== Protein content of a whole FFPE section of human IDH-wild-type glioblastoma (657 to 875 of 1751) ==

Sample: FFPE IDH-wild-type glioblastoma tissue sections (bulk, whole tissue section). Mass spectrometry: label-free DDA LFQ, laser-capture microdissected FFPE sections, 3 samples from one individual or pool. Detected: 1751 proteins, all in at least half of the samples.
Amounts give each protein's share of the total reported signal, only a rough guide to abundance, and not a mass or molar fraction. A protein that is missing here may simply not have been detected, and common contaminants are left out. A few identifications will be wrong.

657. SCARB2 Lysosome membrane protein 2 [Q14108]; 91 ppm
658. EEF1B2 Elongation factor 1-beta [P24534]; 90 ppm
659. TARDBP TAR DNA-binding protein 43 [Q13148]; 90 ppm
660. ETFA Electron transfer flavoprotein subunit alpha, mitochondrial [P13804]; 90 ppm
661. GNAI3 Guanine nucleotide-binding protein G(i) subunit alpha-3 [P08754]; 89 ppm
662. RPL18A Large ribosomal subunit protein eL20 [Q02543]; 89 ppm
663. NDRG2 Protein NDRG2 [Q9UN36]; 88 ppm
664. RPS20 Small ribosomal subunit protein uS10 [P60866]; 88 ppm
665. RPL27A Large ribosomal subunit protein uL15 [P46776]; 88 ppm
666. RPS5 Small ribosomal subunit protein uS7 [P46782]; 88 ppm
667. RO60 RNA-binding protein RO60 [P10155]; 87 ppm
668. KIF5B Kinesin-1 heavy chain [P33176]; 87 ppm
669. QDPR Dihydropteridine reductase [P09417]; 87 ppm
670. MAT2A S-adenosylmethionine synthase isoform type-2 [P31153]; 86 ppm
671. GBP1 Guanylate-binding protein 1 [P32455]; 86 ppm
672. SLC25A6 ADP/ATP translocase 3 [P12236]; 86 ppm
673. AK1 Adenylate kinase isoenzyme 1 [P00568]; 86 ppm
674. EPB41L1 Band 4.1-like protein 1 [Q9H4G0]; 85 ppm
675. VAMP2 Vesicle-associated membrane protein 2 [P63027]; 85 ppm
676. CUTA Protein CutA [O60888]; 85 ppm
677. PSMD3 26S proteasome non-ATPase regulatory subunit 3 [O43242]; 85 ppm
678. DES Desmin [P17661]; 85 ppm
679. ANXA4 Annexin A4 [P09525]; 85 ppm
680. RPS12 Small ribosomal subunit protein eS12 [P25398]; 85 ppm
681. CST3 Cystatin-C [P01034]; 84 ppm
682. TMT1A Thiol S-methyltransferase TMT1A [Q9H8H3]; 84 ppm
683. DYNC1I2 Cytoplasmic dynein 1 intermediate chain 2 [Q13409]; 84 ppm
684. PGRMC2 Membrane-associated progesterone receptor component 2 [O15173]; 84 ppm
685. GSS Glutathione synthetase [P48637]; 84 ppm
686. PSMA7/PSMA8 Proteasome subunit alpha type-7 [O14818]; 84 ppm
687. GAA Lysosomal alpha-glucosidase [P10253]; 83 ppm
688. PLCG1 1-phosphatidylinositol 4,5-bisphosphate phosphodiesterase gamma-1 [P19174]; 83 ppm
689. PURA Transcriptional activator protein Pur-alpha [Q00577]; 83 ppm
690. ATP6V1G1/ATP6V1G2 V-type proton ATPase subunit G 1 [O75348]; 82 ppm
691. SRSF1 Serine/arginine-rich splicing factor 1 [Q07955]; 82 ppm
692. DDX6 Probable ATP-dependent RNA helicase DDX6 [P26196]; 82 ppm
693. FIS1 Mitochondrial fission 1 protein [Q9Y3D6]; 82 ppm
694. GNG12 Guanine nucleotide-binding protein G(I)/G(S)/G(O) subunit gamma-12 [Q9UBI6]; 82 ppm
695. ARF4 ADP-ribosylation factor 4 [P18085]; 81 ppm
696. SNRPD2 Small nuclear ribonucleoprotein Sm D2 [P62316]; 81 ppm
697. ATP5PD ATP synthase peripheral stalk subunit d, mitochondrial [O75947]; 81 ppm
698. FARSA Phenylalanine--tRNA ligase alpha subunit [Q9Y285]; 80 ppm
699. SFXN1 Sideroflexin-1 [Q9H9B4]; 80 ppm
700. COX5A Cytochrome c oxidase subunit 5A, mitochondrial [P20674]; 80 ppm
701. CORO1A Coronin-1A [P31146]; 80 ppm
702. RPL3 Large ribosomal subunit protein uL3 [P39023]; 79 ppm
703. PAFAH1B2 Platelet-activating factor acetylhydrolase IB subunit alpha2 [P68402]; 79 ppm
704. PRKCA Protein kinase C alpha type [P17252]; 78 ppm
705. ATAD3A/ATAD3C ATPase family AAA domain-containing protein 3A [Q9NVI7]; 78 ppm
706. HDGF Hepatoma-derived growth factor [P51858]; 77 ppm
707. PSMB5 Proteasome subunit beta type-5 [P28074]; 77 ppm
708. FKBP1A Peptidyl-prolyl cis-trans isomerase FKBP1A [P62942]; 77 ppm
709. ACADVL Very long-chain specific acyl-CoA dehydrogenase, mitochondrial [P49748]; 76 ppm
710. FKBP2 Peptidyl-prolyl cis-trans isomerase FKBP2 [P26885]; 76 ppm
711. EIF2S1 Eukaryotic translation initiation factor 2 subunit 1 [P05198]; 76 ppm
712. BDH2 Dehydrogenase/reductase SDR family member 6 [Q9BUT1]; 76 ppm
713. STAT1 Signal transducer and activator of transcription 1-alpha/beta [P42224]; 76 ppm
714. IPO9 Importin-9 [Q96P70]; 76 ppm
715. DBNL Drebrin-like protein [Q9UJU6]; 76 ppm
716. NADK2 NAD kinase 2, mitochondrial [Q4G0N4]; 76 ppm
717. RELA Transcription factor p65 [Q04206]; 76 ppm
718. PBXIP1 Pre-B-cell leukemia transcription factor-interacting protein 1 [Q96AQ6]; 76 ppm
719. UBA2 SUMO-activating enzyme subunit 2 [Q9UBT2]; 76 ppm
720. GNA13 Guanine nucleotide-binding protein subunit alpha-13 [Q14344]; 75 ppm
721. GRHPR Glyoxylate reductase/hydroxypyruvate reductase [Q9UBQ7]; 75 ppm
722. G3BP1 Ras GTPase-activating protein-binding protein 1 [Q13283]; 75 ppm
723. SOD1 Superoxide dismutase [Cu-Zn] [P00441]; 75 ppm
724. FAU Ubiquitin-like FUBI-ribosomal protein eS30 fusion protein [P62861]; 74 ppm
725. H2AC21 Histone H2A type 2-B [Q8IUE6]; 74 ppm
726. SFXN3 Sideroflexin-3 [Q9BWM7]; 74 ppm
727. UQCRB Cytochrome b-c1 complex subunit 7 [P14927]; 74 ppm
728. XPO1 Exportin-1 [O14980]; 74 ppm
729. PSME1 Proteasome activator complex subunit 1 [Q06323]; 74 ppm
730. GLRX3 Glutaredoxin-3 [O76003]; 74 ppm
731. SERPINC1 Antithrombin-III [P01008]; 74 ppm
732. SBDS Ribosome maturation protein SBDS [Q9Y3A5]; 74 ppm
733. TMT1B Thiol S-methyltransferase TMT1B [Q6UX53]; 74 ppm
734. RALA Ras-related protein Ral-A [P11233]; 74 ppm
735. CDH2 Cadherin-2 [P19022]; 73 ppm
736. PSMD11 26S proteasome non-ATPase regulatory subunit 11 [O00231]; 73 ppm
737. DNAJA2 DnaJ homolog subfamily A member 2 [O60884]; 73 ppm
738. ACYP2 Acylphosphatase-2 [P14621]; 73 ppm
739. FHL1 Four and a half LIM domains protein 1 [Q13642]; 73 ppm
740. CAPNS1 Calpain small subunit 1 [P04632]; 72 ppm
741. CTTN Src substrate cortactin [Q14247]; 72 ppm
742. COPG1 Coatomer subunit gamma-1 [Q9Y678]; 72 ppm
743. RBM39 RNA-binding protein 39 [Q14498]; 71 ppm
744. ME2 NAD-dependent malic enzyme, mitochondrial [P23368]; 71 ppm
745. TFG Protein TFG [Q92734]; 71 ppm
746. RANBP1 Ran-specific GTPase-activating protein [P43487]; 71 ppm
747. CSNK2A1/CSNK2A3 Casein kinase II subunit alpha [P68400]; 71 ppm
748. SUGT1 Protein SGT1 homolog [Q9Y2Z0]; 71 ppm
749. STX7 Syntaxin-7 [O15400]; 71 ppm
750. ADD3 Gamma-adducin [Q9UEY8]; 71 ppm
751. VARS1 Valine--tRNA ligase [P26640]; 70 ppm
752. OGDH 2-oxoglutarate dehydrogenase complex component E1 [Q02218]; 70 ppm
753. MACF1 Microtubule-actin cross-linking factor 1, isoforms 1/2/3/4/5 [Q9UPN3]; 70 ppm
754. PRKAR2A cAMP-dependent protein kinase type II-alpha regulatory subunit [P13861]; 70 ppm
755. ACP1 Low molecular weight phosphotyrosine protein phosphatase [P24666]; 69 ppm
756. PCYOX1 Prenylcysteine oxidase 1 [Q9UHG3]; 69 ppm
757. PRPF8 Pre-mRNA-processing-splicing factor 8 [Q6P2Q9]; 69 ppm
758. H1-3 Histone H1.3 [P16402]; 69 ppm
759. RAD23A UV excision repair protein RAD23 homolog A [P54725]; 69 ppm
760. HACD3 Very-long-chain (3R)-3-hydroxyacyl-CoA dehydratase 3 [Q9P035]; 69 ppm
761. ACLY ATP-citrate synthase [P53396]; 69 ppm
762. ERP29 Endoplasmic reticulum resident protein 29 [P30040]; 69 ppm
763. SKP1 S-phase kinase-associated protein 1 [P63208]; 69 ppm
764. SAR1A Small COPII coat GTPase SAR1A [Q9NR31]; 69 ppm
765. SLC25A11 Mitochondrial 2-oxoglutarate/malate carrier protein [Q02978]; 68 ppm
766. PSAP Prosaposin [P07602]; 68 ppm
767. SRM Spermidine synthase [P19623]; 68 ppm
768. POTEE/POTEF/POTEI/… POTE ankyrin domain family member E [Q6S8J3]; 68 ppm
769. CHCHD3 MICOS complex subunit MIC19 [Q9NX63]; 68 ppm
770. RPL23 Large ribosomal subunit protein uL14 [P62829]; 68 ppm
771. GARS1 Glycine--tRNA ligase [P41250]; 67 ppm
772. PDHB Pyruvate dehydrogenase E1 component subunit beta, mitochondrial [P11177]; 67 ppm
773. ARPC3 Actin-related protein 2/3 complex subunit 3 [O15145]; 67 ppm
774. H2BC1 Histone H2B type 1-A [Q96A08]; 67 ppm
775. PSMB6 Proteasome subunit beta type-6 [P28072]; 67 ppm
776. ATP5ME ATP synthase F(0) complex subunit e, mitochondrial [P56385]; 67 ppm
777. EFTUD2 116 kDa U5 small nuclear ribonucleoprotein component [Q15029]; 67 ppm
778. IMPDH2 Inosine-5'-monophosphate dehydrogenase 2 [P12268]; 66 ppm
779. ITPA Inosine triphosphate pyrophosphatase [Q9BY32]; 66 ppm
780. GSTM3 Glutathione S-transferase Mu 3 [P21266]; 66 ppm
781. FKBP4 Peptidyl-prolyl cis-trans isomerase FKBP4 [Q02790]; 66 ppm
782. PDLIM5 PDZ and LIM domain protein 5 [Q96HC4]; 66 ppm
783. SLC3A2 Amino acid transporter heavy chain SLC3A2 [P08195]; 66 ppm
784. AK2 Adenylate kinase 2, mitochondrial [P54819]; 65 ppm
785. SPTB Spectrin beta chain, erythrocytic [P11277]; 65 ppm
786. ATP5F1D ATP synthase F(1) complex subunit delta, mitochondrial [P30049]; 65 ppm
787. MSI2 RNA-binding protein Musashi homolog 2 [Q96DH6]; 65 ppm
788. NAGK N-acetyl-D-glucosamine kinase [Q9UJ70]; 65 ppm
789. ERAP1 Endoplasmic reticulum aminopeptidase 1 [Q9NZ08]; 64 ppm
790. NDUFS1 NADH-ubiquinone oxidoreductase 75 kDa subunit, mitochondrial [P28331]; 64 ppm
791. PLCD1 1-phosphatidylinositol 4,5-bisphosphate phosphodiesterase delta-1 [P51178]; 64 ppm
792. RAB31 Ras-related protein Rab-31 [Q13636]; 64 ppm
793. PSMB3 Proteasome subunit beta type-3 [P49720]; 64 ppm
794. PALM Paralemmin-1 [O75781]; 64 ppm
795. TFRC Transferrin receptor protein 1 [P02786]; 64 ppm
796. NIBAN2 Protein Niban 2 [Q96TA1]; 64 ppm
797. TUBB4A Tubulin beta-4A chain [P04350]; 64 ppm
798. UGGT1 UDP-glucose:glycoprotein glucosyltransferase 1 [Q9NYU2]; 64 ppm
799. EPRS1 Bifunctional glutamate/proline--tRNA ligase [P07814]; 63 ppm
800. RPS21 Small ribosomal subunit protein eS21 [P63220]; 63 ppm
801. MYH14 Myosin-14 [Q7Z406]; 63 ppm
802. PDLIM4 PDZ and LIM domain protein 4 [P50479]; 63 ppm
803. NAPA Alpha-soluble NSF attachment protein [P54920]; 63 ppm
804. TOMM20 Mitochondrial import receptor subunit TOM20 homolog [Q15388]; 63 ppm
805. NRAS GTPase NRas [P01111]; 63 ppm
806. PRDX4 Peroxiredoxin-4 [Q13162]; 62 ppm
807. F2 Prothrombin [P00734]; 62 ppm
808. TJP1 Tight junction protein 1 [Q07157]; 62 ppm
809. AHCYL2 Adenosylhomocysteinase 3 [Q96HN2]; 62 ppm
810. PSMC3 26S proteasome regulatory subunit 6A [P17980]; 62 ppm
811. CYB5R1 NADH-cytochrome b5 reductase 1 [Q9UHQ9]; 62 ppm
812. ACADM Medium-chain specific acyl-CoA dehydrogenase, mitochondrial [P11310]; 62 ppm
813. LGALS3BP Galectin-3-binding protein [Q08380]; 62 ppm
814. TSN Translin [Q15631]; 62 ppm
815. PDCD6IP Programmed cell death 6-interacting protein [Q8WUM4]; 62 ppm
816. ENDOD1 Endonuclease domain-containing 1 protein [O94919]; 61 ppm
817. ALDH5A1 Succinate-semialdehyde dehydrogenase, mitochondrial [P51649]; 61 ppm
818. RPL13A/RPL13AP3 Large ribosomal subunit protein uL13 [P40429]; 61 ppm
819. RPS2 Small ribosomal subunit protein uS5 [P15880]; 61 ppm
820. ERP44 Endoplasmic reticulum resident protein 44 [Q9BS26]; 61 ppm
821. RHOC Rho-related GTP-binding protein RhoC [P08134]; 61 ppm
822. IDH3A Isocitrate dehydrogenase [NAD] subunit alpha, mitochondrial [P50213]; 61 ppm
823. TUBB6 Tubulin beta-6 chain [Q9BUF5]; 61 ppm
824. VDAC3 Non-selective voltage-gated ion channel VDAC3 [Q9Y277]; 60 ppm
825. NOP56 Nucleolar protein 56 [O00567]; 60 ppm
826. C1QBP Complement component 1 Q subcomponent-binding protein, mitochondrial [Q07021]; 60 ppm
827. IGHG3 Immunoglobulin heavy constant gamma 3 [P01860]; 60 ppm
828. COPB2 Coatomer subunit beta' [P35606]; 60 ppm
829. SSRP1 FACT complex subunit SSRP1 [Q08945]; 59 ppm
830. UFM1 Ubiquitin-fold modifier 1 [P61960]; 59 ppm
831. SNX3 Sorting nexin-3 [O60493]; 59 ppm
832. AK3 GTP:AMP phosphotransferase AK3, mitochondrial [Q9UIJ7]; 59 ppm
833. PPT1 Palmitoyl-protein thioesterase 1 [P50897]; 59 ppm
834. PPP3CA Protein phosphatase 3 catalytic subunit alpha [Q08209]; 59 ppm
835. PDAP1 28 kDa heat- and acid-stable phosphoprotein [Q13442]; 58 ppm
836. PTGES3 Prostaglandin E synthase 3 [Q15185]; 58 ppm
837. NHERF1 Na(+)/H(+) exchange regulatory cofactor NHE-RF1 [O14745]; 58 ppm
838. LSAMP Limbic system-associated membrane protein [Q13449]; 58 ppm
839. PPA1 Inorganic pyrophosphatase [Q15181]; 58 ppm
840. RPS11 Small ribosomal subunit protein uS17 [P62280]; 57 ppm
841. HSDL2 Hydroxysteroid dehydrogenase-like protein 2 [Q6YN16]; 57 ppm
842. GSTK1 Glutathione S-transferase kappa 1 [Q9Y2Q3]; 57 ppm
843. PSMC2 26S proteasome regulatory subunit 7 [P35998]; 57 ppm
844. CORO1B Coronin-1B [Q9BR76]; 57 ppm
845. SRSF2/SRSF8 Serine/arginine-rich splicing factor 2 [Q01130]; 57 ppm
846. COPS4 COP9 signalosome complex subunit 4 [Q9BT78]; 57 ppm
847. MLEC Malectin [Q14165]; 57 ppm
848. RPL10A Large ribosomal subunit protein uL1 [P62906]; 57 ppm
849. ERLIN2 Erlin-2 [O94905]; 57 ppm
850. RUFY3 Protein RUFY3 [Q7L099]; 57 ppm
851. ERO1A ERO1-like protein alpha [Q96HE7]; 57 ppm
852. GPX1 Glutathione peroxidase 1 [P07203]; 57 ppm
853. LPCAT1 Lysophosphatidylcholine acyltransferase 1 [Q8NF37]; 56 ppm
854. INF2 Inverted formin-2 [Q27J81]; 56 ppm
855. RPL38 Large ribosomal subunit protein eL38 [P63173]; 56 ppm
856. ALDH3A2 Aldehyde dehydrogenase family 3 member A2 [P51648]; 56 ppm
857. PSMC1 26S proteasome regulatory subunit 4 [P62191]; 56 ppm
858. TPR Nucleoprotein TPR [P12270]; 56 ppm
859. STOM Stomatin [P27105]; 56 ppm
860. RPL27 Large ribosomal subunit protein eL27 [P61353]; 55 ppm
861. EIF4A2 Eukaryotic initiation factor 4A-II [Q14240]; 55 ppm
862. VAPB Vesicle-associated membrane protein-associated protein B/C [O95292]; 55 ppm
863. EIF4A3 Eukaryotic initiation factor 4A-III [P38919]; 55 ppm
864. FXR1 RNA-binding protein FXR1 [P51114]; 55 ppm
865. HARS1/HARS2 Histidine--tRNA ligase, cytoplasmic [P12081]; 55 ppm
866. UBE2L3 Ubiquitin-conjugating enzyme E2 L3 [P68036]; 55 ppm
867. SNX12 Sorting nexin-12 [Q9UMY4]; 55 ppm
868. CROCC Rootletin [Q5TZA2]; 55 ppm, seen in 2 of 3
869. ATP1A2 Sodium/potassium-transporting ATPase subunit alpha-2 [P50993]; 55 ppm
870. FNTA Protein farnesyltransferase/geranylgeranyltransferase type-1 subunit alpha [P49354]; 55 ppm
871. CRKL Crk-like protein [P46109]; 54 ppm
872. CRK Adapter molecule crk [P46108]; 54 ppm
873. DPYSL4 Dihydropyrimidinase-related protein 4 [O14531]; 54 ppm
874. ABCD3 ATP-binding cassette sub-family D member 3 [P28288]; 54 ppm
875. SNX1 Sorting nexin-1 [Q13596]; 53 ppm